Mus musculus Ces2b (Carboxylic ester hydrolase)

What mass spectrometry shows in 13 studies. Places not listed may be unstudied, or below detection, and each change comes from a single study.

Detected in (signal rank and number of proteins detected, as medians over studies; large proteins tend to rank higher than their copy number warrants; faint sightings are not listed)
* kidney glomerulus; no. 990 of 8800 (1 study)
* kidney tubules; no. 2200 of 6100 (2 studies, 420 to 4100)
* intestinal epithelial cells; no. 3200 of 7300 (1 study)
* kidney; no. 3700 of 6200 (4 studies, 1700 to 6500)
* liver; no. 4100 of 6400 (5 studies, 250 to 5100)

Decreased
* unilateral ureteral obstruction vs sham operation [kidney of adult mice]: quantified only in Sham (n=5)
* high-fat diet vs chow diet, both vehicle-treated [liver tissue of adult male C57BL/6N mice on a high-fat diet vs liver tissue of adult male C57BL/6N mice on a chow diet]: 1.5-fold (n=3)